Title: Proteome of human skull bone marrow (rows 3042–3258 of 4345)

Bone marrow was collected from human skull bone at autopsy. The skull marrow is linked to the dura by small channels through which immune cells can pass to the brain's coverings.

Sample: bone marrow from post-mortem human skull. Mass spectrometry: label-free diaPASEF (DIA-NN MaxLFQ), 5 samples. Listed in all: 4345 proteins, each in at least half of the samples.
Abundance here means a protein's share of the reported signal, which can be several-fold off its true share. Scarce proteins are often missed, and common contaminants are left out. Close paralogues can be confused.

Anoctamin-5 (ANO5): 41 ppm, seen in 4 of 5; General transcription factor 3C polypeptide 1 (GTF3C1): 41 ppm, seen in 3 of 5; Syntaxin-12 (STX12): 40 ppm; Probable ATP-dependent RNA helicase DDX27 (DDX27): 40 ppm, seen in 4 of 5; Phospholipase D1 (PLD1): 40 ppm; Ubiquitin-conjugating enzyme E2 Q1 (UBE2Q1): 40 ppm, seen in 4 of 5; ATP-binding cassette sub-family D member 3 (ABCD3): 40 ppm, seen in 4 of 5; Immunoglobulin heavy variable 2-26 (IGHV2-26): 40 ppm; Mitotic spindle assembly checkpoint protein MAD1 (MAD1L1): 40 ppm; Tubulin beta-1 chain (TUBB1): 40 ppm, seen in 4 of 5; Serine/threonine-protein kinase MRCK beta (CDC42BPB): 40 ppm, seen in 4 of 5; Zinc finger MIZ domain-containing protein 1 (ZMIZ1): 40 ppm; Small ribosomal subunit protein mS25 (MRPS25): 40 ppm, seen in 4 of 5; RAS protein activator like-3 (RASAL3): 40 ppm, seen in 4 of 5; Palmitoyl-protein thioesterase 1 (PPT1): 40 ppm, seen in 4 of 5; E3 ubiquitin-protein ligase MIB1 (MIB1): 40 ppm, seen in 3 of 5; Eukaryotic peptide chain release factor GTP-binding subunit ERF3B (GSPT2): 40 ppm, seen in 4 of 5; Centromere/kinetochore protein zw10 homolog (ZW10): 40 ppm, seen in 4 of 5; Cell growth-regulating nucleolar protein (LYAR): 40 ppm; Cytoplasmic FMR1-interacting protein 2 (CYFIP2): 40 ppm, seen in 3 of 5; CXXC motif containing zinc binding protein (CZIB): 40 ppm; Reticulocalbin-3 (RCN3): 40 ppm, seen in 4 of 5; GrpE protein homolog 1, mitochondrial (GRPEL1): 40 ppm, seen in 4 of 5; Serine/threonine-protein kinase Nek7 (NEK7): 40 ppm; Methylmalonyl-CoA epimerase, mitochondrial (MCEE): 40 ppm, seen in 4 of 5; Serine/threonine-protein phosphatase 2A 56 kDa regulatory subunit delta isoform (PPP2R5D): 40 ppm, seen in 4 of 5; E3 ubiquitin-protein ligase NEDD4 (NEDD4): 40 ppm; Phosphatidylinositol 4-phosphate 3-kinase C2 domain-containing subunit alpha (PIK3C2A): 40 ppm.
Myosin-4 (MYH4): 40 ppm, seen in 3 of 5; Acetyl-coenzyme A synthetase, cytoplasmic (ACSS2): 40 ppm, seen in 4 of 5; Vascular endothelial zinc finger 1 (VEZF1): 40 ppm, seen in 4 of 5; mRNA (2'-O-methyladenosine-N(6)-)-methyltransferase (PCIF1): 40 ppm; Serine/threonine-protein kinase B-raf (BRAF): 40 ppm, seen in 3 of 5; Protein numb homolog (NUMB): 40 ppm; Protein NipSnap homolog 1 (NIPSNAP1): 40 ppm; Alpha-ketoglutarate-dependent dioxygenase FTO (FTO): 40 ppm, seen in 4 of 5; Coiled-coil and C2 domain-containing protein 1A (CC2D1A): 40 ppm; Sorting nexin-9 (SNX9): 40 ppm, seen in 4 of 5; Probable ATP-dependent RNA helicase DHX34 (DHX34): 40 ppm, seen in 4 of 5; Sorbin and SH3 domain-containing protein 2 (SORBS2): 40 ppm; Diacylglycerol lipase-beta (DAGLB): 40 ppm, seen in 3 of 5; Diacylglycerol kinase alpha (DGKA): 40 ppm; Signal-regulatory protein beta-1 (SIRPB1): 40 ppm, seen in 4 of 5; Guanine nucleotide-binding protein G(o) subunit alpha (GNAO1): 40 ppm, seen in 4 of 5; Regulator of microtubule dynamics protein 1 (RMDN1): 40 ppm; Ubiquitin-fold modifier 1 (UFM1): 39 ppm, seen in 4 of 5; Ran-binding protein 9 (RANBP9): 39 ppm, seen in 3 of 5; NAD kinase (NADK): 39 ppm, seen in 4 of 5; THO complex subunit 1 (THOC1): 39 ppm; Cytosolic endo-beta-N-acetylglucosaminidase (ENGASE): 39 ppm, seen in 4 of 5; Mammalian ependymin-related protein 1 (EPDR1): 39 ppm; Sarcalumenin (SRL): 39 ppm, seen in 4 of 5; WD repeat and FYVE domain-containing protein 1 (WDFY1): 39 ppm; Pre-mRNA-splicing factor SPF27 (BCAS2): 39 ppm; Bromodomain-containing protein 4 (BRD4): 39 ppm, seen in 3 of 5; Phosphoglycerate mutase 2 (PGAM2): 39 ppm, seen in 3 of 5.
TBC1 domain family member 13 (TBC1D13): 39 ppm, seen in 4 of 5; 2-5A-dependent ribonuclease (RNASEL): 39 ppm; Pleckstrin homology domain-containing family F member 2 (PLEKHF2): 39 ppm; 3-ketoacyl-CoA thiolase, peroxisomal (ACAA1): 39 ppm, seen in 4 of 5; Peptidyl-prolyl cis-trans isomerase FKBP1A (FKBP1A): 39 ppm; Transmembrane protein 119 (TMEM119): 39 ppm, seen in 4 of 5; 26S proteasome non-ATPase regulatory subunit 4 (PSMD4): 39 ppm, seen in 4 of 5; Eukaryotic translation initiation factor 2A (EIF2A): 39 ppm; THAP domain-containing protein 11 (THAP11): 39 ppm; Oxysterol-binding protein-related protein 9 (OSBPL9): 39 ppm, seen in 4 of 5; TBC1 domain family member 17 (TBC1D17): 39 ppm; Polypeptide N-acetylgalactosaminyltransferase 2 (GALNT2): 39 ppm, seen in 4 of 5; Helicase SRCAP (SRCAP): 39 ppm, seen in 4 of 5; Docking protein 3 (DOK3): 39 ppm, seen in 3 of 5; PML-RARA-regulated adapter molecule 1 (PRAM1): 39 ppm, seen in 3 of 5; Mitotic checkpoint protein BUB3 (BUB3): 39 ppm, seen in 3 of 5; Kinesin light chain 1 (KLC1): 39 ppm, seen in 4 of 5; Activating signal cointegrator 1 complex subunit 3 (ASCC3): 39 ppm; E3 ubiquitin-protein ligase DTX3L (DTX3L): 39 ppm; Translation initiation factor eIF2B subunit epsilon (EIF2B5): 39 ppm; Exosome complex component MTR3 (EXOSC6): 39 ppm, seen in 4 of 5; Glutathione S-transferase 3, mitochondrial (MGST3): 39 ppm; Protein diaphanous homolog 2 (DIAPH2): 39 ppm; Urea transporter 1 (SLC14A1): 39 ppm, seen in 3 of 5; Dynactin subunit 6 (DCTN6): 39 ppm; Leucine--tRNA ligase, mitochondrial (LARS2): 39 ppm; Nicastrin (NCSTN): 39 ppm; Cytospin-A (SPECC1L): 39 ppm.
Eukaryotic translation initiation factor 4H (EIF4H): 39 ppm; Nuclear inhibitor of protein phosphatase 1 (PPP1R8): 39 ppm, seen in 4 of 5; Enoyl-CoA hydratase domain-containing protein 3, mitochondrial (ECHDC3): 39 ppm; Golgin subfamily A member 3 (GOLGA3): 39 ppm; C->U-editing enzyme APOBEC-2 (APOBEC2): 39 ppm, seen in 4 of 5; RNA polymerase II subunit A C-terminal domain phosphatase (CTDP1): 39 ppm, seen in 4 of 5; Coiled-coil domain-containing protein 93 (CCDC93): 39 ppm; Fructose-1,6-bisphosphatase 1 (FBP1): 39 ppm; Mitochondrial disaggregase (CLPB): 38 ppm; Zinc finger protein 638 (ZNF638): 38 ppm; Leukocyte-associated immunoglobulin-like receptor 1 (LAIR1): 38 ppm, seen in 4 of 5; RAC-beta serine/threonine-protein kinase (AKT2): 38 ppm, seen in 4 of 5; Type II inositol 1,4,5-trisphosphate 5-phosphatase (INPP5B): 38 ppm; CDGSH iron-sulfur domain-containing protein 2 (CISD2): 38 ppm, seen in 4 of 5; Ankyrin repeat domain-containing protein 13A (ANKRD13A): 38 ppm; Trafficking protein particle complex subunit 11 (TRAPPC11): 38 ppm; Elongator complex protein 3 (ELP3): 38 ppm; Antigen peptide transporter 2 (TAP2): 38 ppm, seen in 3 of 5; E3 ubiquitin-protein ligase TRIM33 (TRIM33): 38 ppm, seen in 4 of 5; tRNA methyltransferase 10 homolog C (TRMT10C): 38 ppm, seen in 3 of 5; Leucine-rich repeat and calponin homology domain-containing protein 4 (LRCH4): 38 ppm, seen in 4 of 5; Prolyl 3-hydroxylase 1 (P3H1): 38 ppm; WD repeat-containing protein 46 (WDR46): 38 ppm, seen in 4 of 5; Superkiller complex protein 3 (SKIC3): 38 ppm; Atypical kinase COQ8A, mitochondrial (COQ8A): 38 ppm, seen in 3 of 5; Excitatory amino acid transporter 1 (SLC1A3): 38 ppm, seen in 4 of 5; Protein PAXX (PAXX): 38 ppm; Ribonuclease P protein subunit p30 (RPP30): 38 ppm, seen in 4 of 5.
Protein mono-ADP-ribosyltransferase PARP12 (PARP12): 38 ppm; Gamma-enolase (ENO2): 38 ppm; Dihydroorotate dehydrogenase (quinone), mitochondrial (DHODH): 38 ppm, seen in 4 of 5; UDP-N-acetylhexosamine pyrophosphorylase (UAP1): 38 ppm, seen in 3 of 5; Developmentally-regulated GTP-binding protein 1 (DRG1): 38 ppm, seen in 4 of 5; ATPase family AAA domain-containing protein 3A (ATAD3A): 38 ppm, seen in 3 of 5; Phospholipase A2, membrane associated (PLA2G2A): 38 ppm, seen in 4 of 5; Patatin-like phospholipase domain-containing protein 2 (PNPLA2): 38 ppm, seen in 4 of 5; Actin-like protein 6A (ACTL6A): 38 ppm, seen in 3 of 5; Leucine-rich repeat-containing protein 20 (LRRC20): 38 ppm, seen in 4 of 5; D-aminoacyl-tRNA deacylase 1 (DTD1): 38 ppm; Nuclear receptor 2C2-associated protein (NR2C2AP): 38 ppm, seen in 4 of 5; DENN domain-containing protein 10 (DENND10): 38 ppm, seen in 4 of 5; Protein transport protein Sec16A (SEC16A): 38 ppm, seen in 4 of 5; Tyrosine-protein phosphatase non-receptor type 1 (PTPN1): 38 ppm; Negative elongation factor B (NELFB): 38 ppm; DAZ-associated protein 1 (DAZAP1): 38 ppm; Luc7-like protein 3 (LUC7L3): 38 ppm, seen in 4 of 5; Catechol O-methyltransferase (COMT): 38 ppm; Peptidyl-prolyl cis-trans isomerase-like 4 (PPIL4): 38 ppm; Cytotoxic granule associated RNA binding protein TIA1 (TIA1): 38 ppm; Neuralized-like protein 4 (NEURL4): 37 ppm, seen in 3 of 5; Interferon-induced transmembrane protein 5 (IFITM5): 37 ppm, seen in 4 of 5; Kinesin-like protein KIF22 (KIF22): 37 ppm, seen in 3 of 5; SLAIN motif-containing protein 2 (SLAIN2): 37 ppm, seen in 3 of 5; HEAT repeat-containing protein 1 (HEATR1): 37 ppm, seen in 4 of 5; Elastin (ELN): 37 ppm, seen in 4 of 5; E3 ubiquitin-protein ligase UBR5 (UBR5): 37 ppm, seen in 4 of 5.
Centrosomal protein of 192 kDa (CEP192): 37 ppm; Probable bifunctional dTTP/UTP pyrophosphatase/methyltransferase protein (ASMTL): 37 ppm, seen in 4 of 5; ATP synthase peripheral stalk subunit F6, mitochondrial (ATP5PF): 37 ppm, seen in 4 of 5; Protein O-glucosyltransferase 1 (POGLUT1): 37 ppm; RNA-binding protein EWS (EWSR1): 37 ppm; Pumilio homolog 2 (PUM2): 37 ppm; Guanine nucleotide exchange factor for Rab-3A (RAB3IL1): 37 ppm, seen in 4 of 5; WD repeat-containing protein 37 (WDR37): 37 ppm, seen in 4 of 5; Rho GTPase-activating protein 25 (ARHGAP25): 37 ppm, seen in 4 of 5; PAT complex subunit CCDC47 (CCDC47): 37 ppm; Ras-related protein Rab-5C (RAB5C): 37 ppm; Collagen alpha-2(VIII) chain (COL8A2): 37 ppm, seen in 4 of 5; DNA-directed RNA polymerase II subunit RPB11-a (POLR2J/POLR2J2/POLR2J3): 37 ppm, seen in 4 of 5; Nuclear pore glycoprotein p62 (NUP62): 37 ppm, seen in 3 of 5; tRNA (adenine(58)-N(1))-methyltransferase non-catalytic subunit TRM6 (TRMT6): 37 ppm, seen in 4 of 5; Calcium-independent phospholipase A2-gamma (PNPLA8): 37 ppm; Putative WAS protein family homolog 3 (WASH3P/WASH2P): 37 ppm, seen in 4 of 5; DNA-directed RNA polymerases I and III subunit RPAC1 (POLR1C): 37 ppm, seen in 3 of 5; Proteasome assembly chaperone 3 (PSMG3): 37 ppm; EARP and GARP complex-interacting protein 1 (EIPR1): 37 ppm; U4/U6 small nuclear ribonucleoprotein Prp31 (PRPF31): 37 ppm, seen in 4 of 5; Alanine--tRNA ligase, mitochondrial (AARS2): 37 ppm; Delta-sarcoglycan (SGCD): 37 ppm, seen in 4 of 5; NADPH:adrenodoxin oxidoreductase, mitochondrial (FDXR): 37 ppm; Receptor-interacting serine/threonine-protein kinase 1 (RIPK1): 37 ppm; Mitochondrial import inner membrane translocase subunit Tim13 (TIMM13): 36 ppm, seen in 4 of 5; Elongation factor G, mitochondrial (GFM1): 36 ppm, seen in 3 of 5; ER membrane protein complex subunit 2 (EMC2): 36 ppm.
U3 small nucleolar RNA-associated protein 4 homolog (UTP4): 36 ppm; 4'-phosphopantetheine phosphatase (PANK4): 36 ppm; CD2 antigen cytoplasmic tail-binding protein 2 (CD2BP2): 36 ppm, seen in 4 of 5; Fructose-2,6-bisphosphatase TIGAR (TIGAR): 36 ppm; Coiled-coil domain-containing protein 6 (CCDC6): 36 ppm, seen in 4 of 5; Medium-chain acyl-CoA ligase ACSF2, mitochondrial (ACSF2): 36 ppm; Palmitoyl-protein thioesterase ABHD10, mitochondrial (ABHD10): 36 ppm, seen in 4 of 5; NAD-dependent protein deacetylase sirtuin-2 (SIRT2): 36 ppm, seen in 4 of 5; Phosphofurin acidic cluster sorting protein 2 (PACS2): 36 ppm; Platelet-derived growth factor receptor beta (PDGFRB): 36 ppm; Actin-related protein 10 (ACTR10): 36 ppm; 3'-5' RNA helicase YTHDC2 (YTHDC2): 36 ppm; Alpha-1,6-mannosyl-glycoprotein 2-beta-N-acetylglucosaminyltransferase (MGAT2): 36 ppm, seen in 4 of 5; Lysosomal acid glucosylceramidase (GBA1): 36 ppm, seen in 3 of 5; Pyruvate dehydrogenase phosphatase regulatory subunit, mitochondrial (PDPR): 36 ppm, seen in 4 of 5; Cerebral cavernous malformations 2 protein (CCM2): 36 ppm; Pumilio homolog 1 (PUM1): 36 ppm; FYN-binding protein 1 (FYB1): 36 ppm, seen in 4 of 5; Mitochondrial dicarboxylate carrier (SLC25A10): 36 ppm, seen in 4 of 5; Acetyl-CoA carboxylase 2 (ACACB): 36 ppm, seen in 4 of 5; Zinc finger CCCH domain-containing protein 15 (ZC3H15): 36 ppm; Tubulin-specific chaperone E (TBCE): 36 ppm; Serine--tRNA ligase, mitochondrial (SARS2): 36 ppm; Ketosamine-3-kinase (FN3KRP): 36 ppm; ADP-ribosylation factor-like protein 6-interacting protein 1 (ARL6IP1): 36 ppm; Histone deacetylase 1 (HDAC1): 36 ppm; 72 kDa type IV collagenase (MMP2): 36 ppm, seen in 3 of 5; Arylsulfatase A (ARSA): 36 ppm, seen in 4 of 5.
ATP-dependent RNA helicase DDX54 (DDX54): 36 ppm, seen in 4 of 5; Zinc finger CCCH domain-containing protein 14 (ZC3H14): 36 ppm, seen in 4 of 5; S1 RNA-binding domain-containing protein 1 (SRBD1): 36 ppm; Endonuclease/exonuclease/phosphatase family domain-containing protein 1 (EEPD1): 36 ppm; Flavin-containing monooxygenase 3 (FMO3): 36 ppm, seen in 4 of 5; CCR4-NOT transcription complex subunit 9 (CNOT9): 36 ppm, seen in 4 of 5; Alkyldihydroxyacetonephosphate synthase, peroxisomal (AGPS): 36 ppm; Metastasis-associated protein MTA1 (MTA1): 36 ppm; Nipped-B-like protein (NIPBL): 36 ppm, seen in 4 of 5; Tyrosine-protein kinase JAK2 (JAK2): 35 ppm; Acyl-CoA synthetase short-chain family member 3, mitochondrial (ACSS3): 35 ppm, seen in 3 of 5; Serine/threonine-protein kinase 17B (STK17B): 35 ppm, seen in 3 of 5; ATP-dependent RNA helicase DDX42 (DDX42): 35 ppm, seen in 3 of 5; Syntaxin-binding protein 3 (STXBP3): 35 ppm; Nucleus accumbens-associated protein 1 (NACC1): 35 ppm; Iron-sulfur cluster co-chaperone protein HscB (HSCB): 35 ppm; Solute carrier family 12 member 6 (SLC12A6): 35 ppm; Striated muscle preferentially expressed protein kinase (SPEG): 35 ppm, seen in 4 of 5; Telomeric repeat-binding factor 2-interacting protein 1 (TERF2IP): 35 ppm, seen in 3 of 5; Methylthioribose-1-phosphate isomerase (MRI1): 35 ppm; SWI/SNF-related matrix-associated actin-dependent regulator of chromatin subfamily E member 1 (SMARCE1): 35 ppm.